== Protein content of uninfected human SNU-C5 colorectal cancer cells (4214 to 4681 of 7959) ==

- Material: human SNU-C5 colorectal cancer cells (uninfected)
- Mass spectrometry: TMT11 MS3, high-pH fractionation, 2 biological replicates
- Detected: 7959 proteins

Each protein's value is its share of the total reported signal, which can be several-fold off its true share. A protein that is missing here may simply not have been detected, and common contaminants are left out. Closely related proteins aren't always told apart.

Solute carrier family 35 member F6 (SLC35F6): 37 ppm; Alpha-globin transcription factor CP2 (TFCP2): 37 ppm; Glucosamine-6-phosphate deaminase 2 (GNPDA2): 37 ppm; Ras-related protein R-Ras2 (RRAS2): 37 ppm; FAST kinase domain-containing protein 1, mitochondrial (FASTKD1): 37 ppm; Cytochrome c oxidase assembly factor 4 homolog, mitochondrial (COA4): 37 ppm; Serine/threonine-protein phosphatase 2A 56 kDa regulatory subunit gamma isoform (PPP2R5C): 37 ppm; Syntaxin-binding protein 4 (STXBP4): 37 ppm; Transmembrane protein 70, mitochondrial (TMEM70): 37 ppm; Mediator of RNA polymerase II transcription subunit 10 (MED10): 37 ppm; Smad nuclear-interacting protein 1 (SNIP1): 37 ppm.
TRAF2 and NCK-interacting protein kinase (TNIK): 37 ppm; DNA dC->dU-editing enzyme APOBEC-3G (APOBEC3G): 37 ppm; U6 snRNA-associated Sm-like protein LSm1 (LSM1): 37 ppm; Glucoside xylosyltransferase 1 (GXYLT1): 37 ppm; Pleckstrin homology domain-containing family A member 1 (PLEKHA1): 37 ppm; PDZ domain-containing protein GIPC2 (GIPC2): 37 ppm; Mitochondrial genome maintenance exonuclease 1 (MGME1): 37 ppm; Bifunctional 3'-5' exonuclease/ATP-dependent helicase WRN (WRN): 37 ppm; Death-associated protein 1 (DAP): 37 ppm; Oxysterol-binding protein-related protein 11 (OSBPL11): 37 ppm; Mitochondrial dynamics protein MIEF1 (MIEF1): 37 ppm.
Small ribosomal subunit protein uS3m (MRPS24): 37 ppm; Cellular retinoic acid-binding protein 2 (CRABP2): 37 ppm; DISP complex protein LRCH3 (LRCH3): 37 ppm; Calcineurin-binding protein cabin-1 (CABIN1): 37 ppm; DDB1- and CUL4-associated factor 8 (DCAF8): 37 ppm; DNA-directed RNA polymerase III subunit RPC7 (POLR3G): 37 ppm; Mediator of RNA polymerase II transcription subunit 4 (MED4): 37 ppm; NADH dehydrogenase [ubiquinone] 1 beta subcomplex subunit 3 (NDUFB3): 37 ppm; E3 ubiquitin-protein ligase NEDD4 (NEDD4): 37 ppm; Transmembrane protein 192 (TMEM192): 37 ppm; Rho GTPase-activating protein 10 (ARHGAP10): 37 ppm.
E3 ubiquitin-protein ligase RING1 (RING1): 37 ppm; Nischarin (NISCH): 37 ppm; Ribonuclease P protein subunit p38 (RPP38): 37 ppm; Biogenesis of lysosome-related organelles complex 1 subunit 5 (BLOC1S5): 37 ppm; Acid sphingomyelinase-like phosphodiesterase 3b (SMPDL3B): 37 ppm; MOB kinase activator 2 (MOB2): 37 ppm; Mitochondrial chaperone BCS1 (BCS1L): 37 ppm; Armadillo repeat-containing X-linked protein 3 (ARMCX3): 36 ppm; FAD-linked sulfhydryl oxidase ALR (GFER): 36 ppm; Aldo-keto reductase family 1 member C3 (AKR1C3): 36 ppm; Acylphosphatase-1 (ACYP1): 36 ppm.
Alpha-1,6-mannosyl-glycoprotein 2-beta-N-acetylglucosaminyltransferase (MGAT2): 36 ppm; Secretory carrier-associated membrane protein 2 (SCAMP2): 36 ppm; Tumor suppressor ARF (CDKN2A): 36 ppm; Homeobox protein cut-like 1 (CUX1): 36 ppm; PITH domain-containing protein 1 (PITHD1): 36 ppm; Centromere protein U (CENPU): 36 ppm; RNA polymerase I-specific transcription initiation factor RRN3 (RRN3): 36 ppm; Origin recognition complex subunit 6 (ORC6): 36 ppm; Islet cell autoantigen 1 (ICA1): 36 ppm; Large ribosomal subunit protein mL51 (MRPL51): 36 ppm; Tudor domain-containing protein 7 (TDRD7): 36 ppm.
DNA-directed RNA polymerase III subunit RPC5 (POLR3E): 36 ppm; High mobility group nucleosome-binding domain-containing protein 5 (HMGN5): 36 ppm; Adenylyltransferase and sulfurtransferase MOCS3 (MOCS3): 36 ppm; Formin-binding protein 4 (FNBP4): 36 ppm; Tripeptidyl-peptidase 1 (TPP1): 36 ppm; Elongator complex protein 6 (ELP6): 36 ppm; Surfeit locus protein 4 (SURF4): 36 ppm; Pleckstrin homology domain-containing family F member 2 (PLEKHF2): 36 ppm; Peptidyl-prolyl cis-trans isomerase FKBP1A (FKBP1A): 36 ppm; ADP-ribosylation factor-like protein 2-binding protein (ARL2BP): 36 ppm; ADP-ribosylation factor-related protein 1 (ARFRP1): 36 ppm.
UPF0461 protein C5orf24 (C5orf24): 36 ppm; Eukaryotic translation initiation factor 2D (EIF2D): 36 ppm; NEDD8-conjugating enzyme UBE2F (UBE2F): 35 ppm; Misshapen-like kinase 1 (MINK1): 35 ppm; Ras-related GTP-binding protein A (RRAGA): 35 ppm; Centrosomal protein of 135 kDa (CEP135): 35 ppm; Selenoprotein H (SELENOH): 35 ppm; ATP-dependent (S)-NAD(P)H-hydrate dehydratase (NAXD): 35 ppm; RNA guanine-N7 methyltransferase activating subunit (RAMAC): 35 ppm; Transcription initiation factor TFIID subunit 12 (TAF12): 35 ppm; ATP synthase F(0) complex subunit a (MT-ATP6): 35 ppm.
Gem-associated protein 2 (GEMIN2): 35 ppm; Protein CASC3 (CASC3): 35 ppm; SIN3-HDAC complex-associated factor (SINHCAF): 35 ppm; SPRY domain-containing protein 4 (SPRYD4): 35 ppm; ALS2 C-terminal-like protein (ALS2CL): 35 ppm; Myocardin-related transcription factor B (MRTFB): 35 ppm; Histone-lysine N-methyltransferase SETD1A (SETD1A): 35 ppm; NADH dehydrogenase [ubiquinone] flavoprotein 3, mitochondrial (NDUFV3): 35 ppm; Homeobox protein Hox-B6 (HOXB6): 35 ppm; Mitochondrial pyruvate carrier 2 (MPC2): 35 ppm; Galactokinase (GALK1): 35 ppm.
Guanine nucleotide-binding protein G(q) subunit alpha (GNAQ): 35 ppm; RING finger protein unkempt homolog (UNK): 35 ppm; 1-phosphatidylinositol 4,5-bisphosphate phosphodiesterase eta-1 (PLCH1): 35 ppm; PDZ domain-containing protein 8 (PDZD8): 35 ppm; Acyl-coenzyme A thioesterase 8 (ACOT8): 35 ppm; Transmembrane protein 263 (TMEM263): 35 ppm; Target of EGR1 protein 1 (TOE1): 35 ppm; Mitochondrial ribosome-associated GTPase 2 (MTG2): 35 ppm; Lysosomal acid lipase/cholesteryl ester hydrolase (LIPA): 35 ppm; Testis-specific Y-encoded-like protein 1 (TSPYL1): 35 ppm; Torsin-1B (TOR1B): 35 ppm.
DDB1- and CUL4-associated factor 16 (DCAF16): 35 ppm; Proteasome assembly chaperone 4 (PSMG4): 35 ppm; Mediator of RNA polymerase II transcription subunit 6 (MED6): 35 ppm; Vacuolar protein sorting-associated protein 8 homolog (VPS8): 35 ppm; tRNA dimethylallyltransferase (TRIT1): 35 ppm; PDZ domain-containing protein 11 (PDZD11): 35 ppm; Golgi SNAP receptor complex member 2 (GOSR2): 35 ppm; Dimethyladenosine transferase 1, mitochondrial (TFB1M): 35 ppm; Acyl-coenzyme A thioesterase 11 (ACOT11): 35 ppm; General transcription factor IIE subunit 1 (GTF2E1): 34 ppm; Mitogen-activated protein kinase 8 (MAPK8): 34 ppm.
E3 ubiquitin-protein ligase Midline-1 (MID1): 34 ppm; Gigaxonin (GAN): 34 ppm; Adaptin ear-binding coat-associated protein 2 (NECAP2): 34 ppm; HIRA-interacting protein 3 (HIRIP3): 34 ppm; Krueppel-like factor 5 (KLF5): 34 ppm; Vascular endothelial zinc finger 1 (VEZF1): 34 ppm; Bridging integrator 3 (BIN3): 34 ppm; Tapasin (TAPBP): 34 ppm; Nondiscriminating glutamyl-tRNA synthetase EARS2, mitochondrial (EARS2): 34 ppm; Uncharacterized protein C3orf38 (C3orf38): 34 ppm; Elongator complex protein 4 (ELP4): 34 ppm.
Ceramide synthase 6 (CERS6): 34 ppm; Centromere protein C (CENPC): 34 ppm; Serine/threonine-protein phosphatase 4 regulatory subunit 3B (PPP4R3B): 34 ppm; Evolutionarily conserved signaling intermediate in Toll pathway, mitochondrial (ECSIT): 34 ppm; Origin recognition complex subunit 1 (ORC1): 34 ppm; Trimethylguanosine synthase (TGS1): 34 ppm; Activating transcription factor 7-interacting protein 1 (ATF7IP): 34 ppm; Zinc finger CCCH-type antiviral protein 1-like (ZC3HAV1L): 34 ppm; Trafficking protein particle complex subunit 13 (TRAPPC13): 34 ppm; Phosphatidylserine synthase 1 (PTDSS1): 34 ppm; Tryptophan--tRNA ligase, mitochondrial (WARS2): 34 ppm.
2-methoxy-6-polyprenyl-1,4-benzoquinol methylase, mitochondrial (COQ5): 34 ppm; Mechanosensitive cation channel TMEM63A (TMEM63A): 34 ppm; Dual specificity protein kinase CLK1 (CLK1): 34 ppm; GA-binding protein subunit beta-1 (GABPB1): 34 ppm; Serine protease FAM111B (FAM111B): 34 ppm; Mitochondrial amidoxime-reducing component 1 (MTARC1): 34 ppm; Guanine nucleotide exchange factor MSS4 (RABIF): 34 ppm; Dual specificity protein kinase CLK3 (CLK3): 34 ppm; Cyclin-H (CCNH): 34 ppm; DNA polymerase subunit gamma-1 (POLG): 34 ppm; Methyltransferase-like 26 (METTL26): 34 ppm.
Mothers against decapentaplegic homolog 2 (SMAD2): 34 ppm; SLIT-ROBO Rho GTPase-activating protein 2 (SRGAP2): 34 ppm; Cdc42 effector protein 1 (CDC42EP1): 34 ppm; Ras-responsive element-binding protein 1 (RREB1): 34 ppm; Protein FAM83F (FAM83F): 34 ppm; Target of Myb1 membrane trafficking protein (TOM1): 34 ppm; Tumor necrosis factor receptor superfamily member 10A (TNFRSF10A): 34 ppm; Protein HIRA (HIRA): 34 ppm; Phosphatidylserine lipase ABHD16A (ABHD16A): 34 ppm; Calcium-dependent secretion activator 2 (CADPS2): 33 ppm; Protein SSXT (SS18): 33 ppm.
ATP-dependent DNA helicase Q4 (RECQL4): 33 ppm; Etoposide-induced protein 2.4 homolog (EI24): 33 ppm; Transcriptional regulator Kaiso (ZBTB33): 33 ppm; TIMELESS-interacting protein (TIPIN): 33 ppm; Calcium/calmodulin-dependent protein kinase kinase 2 (CAMKK2): 33 ppm; Nucleolar protein 9 (NOP9): 33 ppm; Ubiquitin carboxyl-terminal hydrolase 4 (USP4): 33 ppm; Tetraspanin-8 (TSPAN8): 33 ppm; Mitochondrial tRNA methylthiotransferase CDK5RAP1 (CDK5RAP1): 33 ppm; RNA polymerase II subunit A C-terminal domain phosphatase (CTDP1): 33 ppm; Tropomyosin alpha-1 chain (TPM1): 33 ppm.
Oligosaccharyltransferase complex subunit OSTC (OSTC): 33 ppm; SWI/SNF-related matrix-associated actin-dependent regulator of chromatin subfamily A-like protein 1 (SMARCAL1): 33 ppm; DNA polymerase epsilon subunit 4 (POLE4): 33 ppm; tRNA-dihydrouridine(20) synthase [NAD(P)+]-like (DUS2): 33 ppm; Chromodomain-helicase-DNA-binding protein 2 (CHD2): 33 ppm; GPI-anchor transamidase (PIGK): 33 ppm; Kelch domain-containing protein 4 (KLHDC4): 33 ppm; Thioredoxin reductase-like selenoprotein T (SELENOT): 33 ppm; Sodium-coupled neutral amino acid symporter 2 (SLC38A2): 33 ppm; Tyrosine-protein kinase receptor UFO (AXL): 33 ppm; Bis(5'-nucleosyl)-tetraphosphatase [asymmetrical] (NUDT2): 33 ppm.
Interferon regulatory factor 6 (IRF6): 33 ppm; Medium-chain acyl-CoA ligase ACSF2, mitochondrial (ACSF2): 33 ppm; Protein PAXX (PAXX): 33 ppm; G2/mitotic-specific cyclin-B2 (CCNB2): 33 ppm; Transcription factor AP-4 (TFAP4): 33 ppm; T-box transcription factor TBX3 (TBX3): 33 ppm; Phosphatidate phosphatase LPIN1 (LPIN1): 33 ppm; Histone H2A type 3 (H2AC25): 33 ppm; Ankyrin repeat domain-containing protein SOWAHC (SOWAHC): 33 ppm; CCR4-NOT transcription complex subunit 4 (CNOT4): 33 ppm; Prostaglandin reductase 3 (PTGR3): 33 ppm.
Protein Wiz (WIZ): 33 ppm; Endoplasmic reticulum junction formation protein lunapark (LNPK): 33 ppm; Transcription initiation factor TFIID subunit 1 (TAF1): 33 ppm; Adhesion G-protein coupled receptor G6 (ADGRG6): 33 ppm; Divergent protein kinase domain 2A (DIPK2A): 33 ppm; SH3 domain-binding glutamic acid-rich-like protein 2 (SH3BGRL2): 33 ppm; Ubiquitin carboxyl-terminal hydrolase 11 (USP11): 33 ppm; Deoxynucleotidyltransferase terminal-interacting protein 1 (DNTTIP1): 33 ppm; Leucine-rich repeat and calponin homology domain-containing protein 1 (LRCH1): 32 ppm; Retinoid-inducible serine carboxypeptidase (SCPEP1): 32 ppm; Band 4.1-like protein 5 (EPB41L5): 32 ppm.
NAD-dependent protein deacetylase sirtuin-1 (SIRT1): 32 ppm; Zinc finger and BTB domain-containing protein 1 (ZBTB1): 32 ppm; Pyruvate carboxylase, mitochondrial (PC): 32 ppm; Ubiquinol-cytochrome c reductase complex assembly factor 1 (UQCC1): 32 ppm; E3 ubiquitin-protein ligase SH3RF1 (SH3RF1): 32 ppm; DNA topoisomerase 2-binding protein 1 (TOPBP1): 32 ppm; DnaJ homolog subfamily C member 16 (DNAJC16): 32 ppm; Uncharacterized protein KIAA2013 (KIAA2013): 32 ppm; Dehydrogenase/reductase SDR family member 7B (DHRS7B): 32 ppm; Bridge-like lipid transfer protein family member 3A (BLTP3A): 32 ppm; MIT domain-containing protein 1 (MITD1): 32 ppm.
Mediator of RNA polymerase II transcription subunit 20 (MED20): 32 ppm; RELT-like protein 1 (RELL1): 32 ppm; Zinc finger and BTB domain-containing protein 7B (ZBTB7B): 32 ppm; Phosphofurin acidic cluster sorting protein 1 (PACS1): 32 ppm; Interferon-induced 35 kDa protein (IFI35): 32 ppm; Ubiquitin-conjugating enzyme E2 R2 (UBE2R2): 32 ppm; Galectin-related protein (LGALSL): 32 ppm; 40S small subunit processome assembly factor 1 (FSAF1): 32 ppm; Peptidyl-prolyl cis-trans isomerase C (PPIC): 32 ppm; [Pyruvate dehydrogenase (acetyl-transferring)] kinase isozyme 1, mitochondrial (PDK1): 32 ppm; 1-phosphatidylinositol 4,5-bisphosphate phosphodiesterase delta-3 (PLCD3): 32 ppm.
Oxaloacetate tautomerase FAHD2A, mitochondrial (FAHD2A): 32 ppm; HAUS augmin-like complex subunit 5 (HAUS5): 32 ppm; ATPase inhibitor, mitochondrial (ATP5IF1): 32 ppm; Histone deacetylase complex subunit SAP130 (SAP130): 32 ppm; Choline/ethanolaminephosphotransferase 1 (CEPT1): 32 ppm; Kallikrein-6 (KLK6): 32 ppm; Proline-rich protein 12 (PRR12): 32 ppm; Cytochrome c oxidase assembly protein COX19 (COX19): 32 ppm; Stathmin-3 (STMN3): 32 ppm; Diphthine--ammonia ligase (DPH6): 32 ppm; CD151 antigen (CD151): 32 ppm.
GMP reductase 2 (GMPR2): 32 ppm; Cordon-bleu protein-like 1 (COBLL1): 32 ppm; Large ribosomal subunit protein mL63 (MRPL57): 32 ppm; Methyl-CpG-binding domain protein 1 (MBD1): 32 ppm; CLK4-associating serine/arginine rich protein (CLASRP): 32 ppm; DNA-directed RNA polymerase III subunit RPC6 (POLR3F): 32 ppm; BRI3-binding protein (BRI3BP): 32 ppm; Centrin-3 (CETN3): 32 ppm; Transcription initiation factor TFIID subunit 10 (TAF10): 32 ppm; BolA-like protein 3 (BOLA3): 32 ppm; Kelch repeat and BTB domain-containing protein 2 (KBTBD2): 32 ppm.
Transmembrane protein 87B (TMEM87B): 32 ppm; Myeloid differentiation primary response protein MyD88 (MYD88): 32 ppm; Polypeptide N-acetylgalactosaminyltransferase 4 (GALNT4): 32 ppm; TATA-box-binding protein (TBP): 32 ppm; Large ribosomal subunit protein bL35m (MRPL35): 31 ppm; DIS3-like exonuclease 1 (DIS3L): 31 ppm; RNA/RNP complex-1-interacting phosphatase (DUSP11): 31 ppm; RPA-related protein RADX (RADX): 31 ppm; TBC1 domain family member 10B (TBC1D10B): 31 ppm; Transcription factor 12 (TCF12): 31 ppm; NPC intracellular cholesterol transporter 1 (NPC1): 31 ppm.
Metaxin-1 (MTX1): 31 ppm; Nonsense-mediated mRNA decay factor SMG5 (SMG5): 31 ppm; NADH dehydrogenase [ubiquinone] 1 subunit C2 (NDUFC2): 31 ppm; COMM domain-containing protein 2 (COMMD2): 31 ppm; Ras-related protein Rab-3D (RAB3D): 31 ppm; Isoaspartyl peptidase/L-asparaginase (ASRGL1): 31 ppm; Gamma-tubulin complex component 4 (TUBGCP4): 31 ppm; Serine hydrolase BPHL (BPHL): 31 ppm; F-box/WD repeat-containing protein 11 (FBXW11): 31 ppm; Cytoplasmic tRNA 2-thiolation protein 2 (CTU2): 31 ppm; Peflin (PEF1): 31 ppm.
Serine hydrolase RBBP9 (RBBP9): 31 ppm; Sialidase-1 (NEU1): 31 ppm; V-type proton ATPase subunit G 1 (ATP6V1G1): 31 ppm; Ras-related protein R-Ras (RRAS): 31 ppm; Insulin receptor substrate 2 (IRS2): 31 ppm; Scavenger receptor class B member 1 (SCARB1): 31 ppm; Endoplasmic reticulum-Golgi intermediate compartment protein 2 (ERGIC2): 31 ppm; Sterile alpha motif domain-containing protein 1 (SAMD1): 31 ppm; 40-kDa huntingtin-associated protein (F8A1): 31 ppm; Tripartite motif-containing protein 5 (TRIM5): 31 ppm; Ubiquinone biosynthesis O-methyltransferase, mitochondrial (COQ3): 31 ppm.
Intracellular hyaluronan-binding protein 4 (HABP4): 31 ppm; Macrophage-stimulating protein receptor (MST1R): 31 ppm; Basal cell adhesion molecule (BCAM): 31 ppm; Peroxisomal membrane protein PMP34 (SLC25A17): 31 ppm; Filamin-binding LIM protein 1 (FBLIM1): 31 ppm; Programmed cell death protein 4 (PDCD4): 31 ppm; Integrator complex subunit 14 (INTS14): 31 ppm; Phosphorylase b kinase regulatory subunit alpha, skeletal muscle isoform (PHKA1): 31 ppm; Vitamin K epoxide reductase complex subunit 1 (VKORC1): 31 ppm; UPF0690 protein C1orf52 (C1orf52): 31 ppm; Twisted gastrulation protein homolog 1 (TWSG1): 31 ppm.
WD repeat-containing protein 81 (WDR81): 31 ppm; Large ribosomal subunit protein bL34m (MRPL34): 31 ppm; Protein NPAT (NPAT): 31 ppm; Transcriptional enhancer factor TEF-1 (TEAD1): 31 ppm; Ral GTPase-activating protein subunit alpha-1 (RALGAPA1): 31 ppm; Cytoplasmic phosphatidylinositol transfer protein 1 (PITPNC1): 31 ppm; Rab-3A-interacting protein (RAB3IP): 31 ppm; Putative GTP-binding protein 6 (GTPBP6): 31 ppm; DNA-3-methyladenine glycosylase (MPG): 31 ppm; Conserved oligomeric Golgi complex subunit 8 (COG8): 31 ppm; Disintegrin and metalloproteinase domain-containing protein 17 (ADAM17): 31 ppm.
Polyribonucleotide 5'-hydroxyl-kinase Clp1 (CLP1): 31 ppm; Ras and Rab interactor 1 (RIN1): 31 ppm; BH3-interacting domain death agonist (BID): 31 ppm; Muscleblind-like protein 1 (MBNL1): 31 ppm; ELL-associated factor 1 (EAF1): 31 ppm; rRNA N(6)-adenosine-methyltransferase ZCCHC4 (ZCCHC4): 31 ppm; 3'-5' exoribonuclease 1 (ERI1): 31 ppm; Cyclin-dependent kinase 6 (CDK6): 30 ppm; Interleukin-1 receptor-associated kinase 4 (IRAK4): 30 ppm; tRNA (adenine(58)-N(1))-methyltransferase catalytic subunit TRMT61A (TRMT61A): 30 ppm; Ribonuclease P protein subunit p29 (POP4): 30 ppm.
Activity-dependent neuroprotector homeobox protein 2 (ADNP2): 30 ppm; EGF domain-specific O-linked N-acetylglucosamine transferase (EOGT): 30 ppm; Nuclease EXOG, mitochondrial (EXOG): 30 ppm; Serine/threonine-protein kinase 38 (STK38): 30 ppm; CCR4-NOT transcription complex subunit 11 (CNOT11): 30 ppm; Syntaxin-17 (STX17): 30 ppm; E3 ubiquitin-protein ligase RNF31 (RNF31): 30 ppm; Glycoprotein endo-alpha-1,2-mannosidase-like protein (MANEAL): 30 ppm; Anaphase-promoting complex subunit 10 (ANAPC10): 30 ppm; Serine incorporator 3 (SERINC3): 30 ppm; Proton-coupled zinc antiporter SLC30A9, mitochondrial (SLC30A9): 30 ppm.
Small ribosomal subunit protein mS37 (CHCHD1): 30 ppm; WW domain-binding protein 2 (WBP2): 30 ppm; Rho GTPase-activating protein 45 (ARHGAP45): 30 ppm; Baculoviral IAP repeat-containing protein 5 (BIRC5): 30 ppm; Caveolae-associated protein 1 (CAVIN1): 30 ppm; Lysophospholipase D GDPD3 (GDPD3): 30 ppm; Proto-oncogene c-Rel (REL): 30 ppm; Mitochondrial ubiquitin ligase activator of NFKB 1 (MUL1): 30 ppm; Armadillo repeat-containing protein 8 (ARMC8): 30 ppm; BRCA2-interacting transcriptional repressor EMSY (EMSY): 30 ppm; Palmitoyltransferase ZDHHC13 (ZDHHC13): 30 ppm.
TBC1 domain family member 2B (TBC1D2B): 30 ppm; Proteasome subunit beta type-9 (PSMB9): 30 ppm; DnaJ homolog subfamily B member 2 (DNAJB2): 30 ppm; Sororin (CDCA5): 30 ppm; E3 ubiquitin-protein ligase XIAP (XIAP): 30 ppm; Integrator complex subunit 2 (INTS2): 30 ppm; Choline kinase alpha (CHKA): 30 ppm; Transmembrane protein 184B (TMEM184B): 30 ppm; Neurabin-1 (PPP1R9A): 30 ppm; Terminal nucleotidyltransferase 4B (TENT4B): 30 ppm; Proton-coupled zinc antiporter SLC30A5 (SLC30A5): 30 ppm.
Bifunctional arginine demethylase and lysyl-hydroxylase JMJD6 (JMJD6): 30 ppm; Transcriptional repressor NF-X1 (NFX1): 30 ppm; Katanin p60 ATPase-containing subunit A1 (KATNA1): 30 ppm; mRNA-decapping enzyme 1B (DCP1B): 30 ppm; Beta-1,3-glucosyltransferase (B3GLCT): 30 ppm; Sulfiredoxin-1 (SRXN1): 30 ppm; 2-(3-amino-3-carboxypropyl)histidine synthase subunit 1 (DPH1): 30 ppm; Actin-binding LIM protein 3 (ABLIM3): 30 ppm; Spermatogenesis-associated serine-rich protein 2 (SPATS2): 30 ppm; Protein-L-histidine N-pros-methyltransferase (METTL9): 30 ppm; N-myc-interactor (NMI): 30 ppm.
CWF19-like protein 2 (CWF19L2): 30 ppm; Dual specificity protein phosphatase 4 (DUSP4): 29 ppm; Serine/threonine-protein kinase tousled-like 2 (TLK2): 29 ppm; BLOC-2 complex member HPS3 (HPS3): 29 ppm; Son of sevenless homolog 1 (SOS1): 29 ppm; ADP/ATP translocase 3 (SLC25A6): 29 ppm; Non-structural maintenance of chromosomes element 4 homolog A (NSMCE4A): 29 ppm; Pirin (PIR): 29 ppm; Interferon-related developmental regulator 2 (IFRD2): 29 ppm; Autophagy-related protein 2 homolog B (ATG2B): 29 ppm; Haloacid dehalogenase-like hydrolase domain-containing protein 2 (HDHD2): 29 ppm.
Calcium-binding and coiled-coil domain-containing protein 1 (CALCOCO1): 29 ppm; Vesicle transport protein GOT1B (GOLT1B): 29 ppm, detected in 1 of 2; ATP-dependent RNA helicase DDX19B (DDX19B): 29 ppm; BSD domain-containing protein 1 (BSDC1): 29 ppm; Metalloproteinase inhibitor 1 (TIMP1): 29 ppm; UDP-N-acetylhexosamine pyrophosphorylase-like protein 1 (UAP1L1): 29 ppm; E3 SUMO-protein ligase CBX4 (CBX4): 29 ppm; Growth/differentiation factor 15 (GDF15): 29 ppm; Polyamine-modulated factor 1 (PMF1): 29 ppm; Nucleoside diphosphate phosphatase ENTPD5 (ENTPD5): 29 ppm; Solute carrier family 12 member 9 (SLC12A9): 29 ppm.
Myelin protein zero-like protein 1 (MPZL1): 29 ppm; Myomegalin (PDE4DIP): 29 ppm; Zinc transporter ZIP10 (SLC39A10): 29 ppm; BUD13 homolog (BUD13): 29 ppm; HMG box transcription factor BBX (BBX): 29 ppm; Dolichyl pyrophosphate Glc1Man9GlcNAc2 alpha-1,3-glucosyltransferase (ALG8): 29 ppm; Tetratricopeptide repeat protein 9C (TTC9C): 29 ppm; Cytochrome c oxidase assembly protein COX20, mitochondrial (COX20): 29 ppm; Probable ATP-dependent RNA helicase DHX35 (DHX35): 29 ppm; Required for meiotic nuclear division protein 1 homolog (RMND1): 29 ppm; Proteasome assembly chaperone 3 (PSMG3): 29 ppm.
Signal peptidase complex catalytic subunit SEC11C (SEC11C): 29 ppm; Caveolin-2 (CAV2): 29 ppm; Cytosolic Fe-S cluster assembly factor NUBP1 (NUBP1): 29 ppm; Multiple myeloma tumor-associated protein 2 (MMTAG2): 29 ppm; Mothers against decapentaplegic homolog 5 (SMAD5): 29 ppm; Homeobox protein Hox-B8 (HOXB8): 29 ppm; NEDD4-like E3 ubiquitin-protein ligase WWP2 (WWP2): 29 ppm; E3 ubiquitin-protein ligase RNF126 (RNF126): 29 ppm; Phosphatidylinositide phosphatase SAC2 (INPP5F): 29 ppm; Translocator protein (TSPO): 29 ppm; Myc-associated zinc finger protein (MAZ): 29 ppm.
Tudor-interacting repair regulator protein (NUDT16L1): 29 ppm; Integrator complex assembly factor WDR73 (WDR73): 29 ppm; ER membrane protein complex subunit 4 (EMC4): 29 ppm; UDP-N-acetylglucosamine transferase subunit ALG13 (ALG13): 29 ppm; Cytotoxic granule associated RNA binding protein TIA1 (TIA1): 29 ppm; Epsin-2 (EPN2): 29 ppm; Ribosome biogenesis protein SLX9 homolog (SLX9): 29 ppm; Gamma-adducin (ADD3): 29 ppm; Probable E3 ubiquitin-protein ligase HERC1 (HERC1): 29 ppm; GPN-loop GTPase 1 (GPN1): 29 ppm; Protein FAM83G (FAM83G): 29 ppm.
Plasminogen receptor (KT) (PLGRKT): 28 ppm; Tumor protein D53 (TPD52L1): 28 ppm; Major facilitator superfamily domain-containing protein 10 (MFSD10): 28 ppm; Solute carrier family 67 member A1 (SLC67A1): 28 ppm; Pseudouridylate synthase RPUSD4, mitochondrial (RPUSD4): 28 ppm; Ribulose-phosphate 3-epimerase (RPE): 28 ppm; Neuroguidin (NGDN): 28 ppm; Iron-sulfur cluster assembly 1 homolog, mitochondrial (ISCA1): 28 ppm; Ras-related protein Rab-9A (RAB9A): 28 ppm; Chromatin modification-related protein MEAF6 (MEAF6): 28 ppm; Ras-related protein Rap-2c (RAP2C): 28 ppm.
MAP kinase-activating death domain protein (MADD): 28 ppm; Telomerase-binding protein EST1A (SMG6): 28 ppm; Methylglutaconyl-CoA hydratase, mitochondrial (AUH): 28 ppm; Serine/threonine-protein kinase D2 (PRKD2): 28 ppm; Solute carrier family 25 member 32 (SLC25A32): 28 ppm; Phosphatidate cytidylyltransferase, mitochondrial (TAMM41): 28 ppm; Protein lin-54 homolog (LIN54): 28 ppm; F-box only protein 5 (FBXO5): 28 ppm; Ras association domain-containing protein 1 (RASSF1): 28 ppm; Zinc finger protein 281 (ZNF281): 28 ppm; Lysophosphatidic acid phosphatase type 6 (ACP6): 28 ppm.
Protein O-glucosyltransferase 1 (POGLUT1): 28 ppm; Mannosyl-oligosaccharide 1,2-alpha-mannosidase IB (MAN1A2): 28 ppm; Breast cancer anti-estrogen resistance protein 3 (BCAR3): 28 ppm; TBC1 domain family member 13 (TBC1D13): 28 ppm; TAF6-like RNA polymerase II p300/CBP-associated factor-associated factor 65 kDa subunit 6L (TAF6L): 28 ppm; Protein wntless homolog (WLS): 28 ppm; Translation machinery-associated protein 7 (TMA7): 28 ppm; Peroxisomal ATPase PEX1 (PEX1): 28 ppm; CDK5 regulatory subunit-associated protein 2 (CDK5RAP2): 28 ppm; Nuclear envelope integral membrane protein 1 (NEMP1): 28 ppm; Claudin-4 (CLDN4): 28 ppm.
Protein FAM32A (FAM32A): 28 ppm; Adipose-secreted signaling protein (ADISSP): 28 ppm; ER degradation-enhancing alpha-mannosidase-like protein 3 (EDEM3): 28 ppm; Ribosomal biogenesis factor (RBIS): 28 ppm, detected in 1 of 2; Homer protein homolog 3 (HOMER3): 28 ppm; Protein tyrosine phosphatase type IVA 1 (PTP4A1): 28 ppm; Nucleus accumbens-associated protein 1 (NACC1): 27 ppm; Tetraspanin-6 (TSPAN6): 27 ppm; SWI/SNF-related matrix-associated actin-dependent regulator of chromatin subfamily A member 2 (SMARCA2): 27 ppm; Breast cancer metastasis-suppressor 1-like protein (BRMS1L): 27 ppm; tRNA-splicing endonuclease subunit Sen2 (TSEN2): 27 ppm.
Inhibitor of Bruton tyrosine kinase (IBTK): 27 ppm; Iron-sulfur cluster assembly 2 homolog, mitochondrial (ISCA2): 27 ppm; SRSF protein kinase 2 (SRPK2): 27 ppm; LysM and putative peptidoglycan-binding domain-containing protein 2 (LYSMD2): 27 ppm; Intermembrane lipid transfer protein VPS13D (VPS13D): 27 ppm; Immediate early response 3-interacting protein 1 (IER3IP1): 27 ppm; Ephrin-B2 (EFNB2): 27 ppm; Diacylglycerol kinase epsilon (DGKE): 27 ppm; Spindlin-1 (SPIN1): 27 ppm; Death domain-associated protein 6 (DAXX): 27 ppm; Centromere protein H (CENPH): 27 ppm.
Thyroid transcription factor 1-associated protein 26 (CCDC59): 27 ppm; CXXC-type zinc finger protein 1 (CXXC1): 27 ppm; Ubiquitin carboxyl-terminal hydrolase 13 (USP13): 27 ppm; GRIP and coiled-coil domain-containing protein 1 (GCC1): 27 ppm; BRCA1-A complex subunit Abraxas 1 (ABRAXAS1): 27 ppm; Protein DPCD (DPCD): 27 ppm.